G-protein coupled receptor 151 protein (Gpr151) in Mus musculus

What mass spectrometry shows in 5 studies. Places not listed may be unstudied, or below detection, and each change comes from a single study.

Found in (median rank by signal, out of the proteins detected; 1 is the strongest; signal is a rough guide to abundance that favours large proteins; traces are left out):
  striatum — #3600 of 7800 (1 study)
  hypothalamus — #4200 of 6700 (2 studies, 4000 to 4500)

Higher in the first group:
  L3-5 dorsal root ganglia of 4-week-old male mice | spared nerve injury vs sham, 10 days after surgery | 4.4-fold (n=6)
  L3-5 dorsal root ganglia of 12-week-old female mice | spared nerve injury vs sham, 10 days after surgery | 2.8-fold (n=6)
  L3-5 dorsal root ganglia of 12-week-old male mice | spared nerve injury vs sham, 10 days after surgery | 3.3-fold (n=6)
  sciatic nerve of 4-week-old female mice | spared nerve injury vs sham surgery, 14 days after | quantified only in female 4w SNI d14 (n=5)
  sciatic nerve of 12-week-old male mice | spared nerve injury vs sham surgery, 7 days after | quantified only in male 12w SNI d7 (n=6)